## Bacteroides thetaiotaomicron DUF169 domain-containing protein (BT_0781) [Q8A9N4]

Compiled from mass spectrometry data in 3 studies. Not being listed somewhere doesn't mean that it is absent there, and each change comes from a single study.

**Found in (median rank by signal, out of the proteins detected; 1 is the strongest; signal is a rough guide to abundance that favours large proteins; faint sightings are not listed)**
  cultured cells (Bacteroides thetaiotaomicron with Agathobacter rectalis) [#1300 of 2000 (1 study)]
  cultured cells [#1400 of 2100 (2 studies)]

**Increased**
  egg-white protein vs glucose as sole carbon source, in Bacteroides thetaiotaomicron VPI-5482 cultures in minimal medium: 3.1x (n=3)
  mucin vs glucose as sole carbon source, in Bacteroides thetaiotaomicron VPI-5482 cultures in minimal medium: 3.2x (n=3)
  soy protein vs glucose as sole carbon source, in Bacteroides thetaiotaomicron VPI-5482 cultures in minimal medium: 2.3x (n=3)
  rokA (glucokinase) deletion vs wild type, in whole cells of Bacteroides thetaiotaomicron VPI-5482: 1.6x (n=5)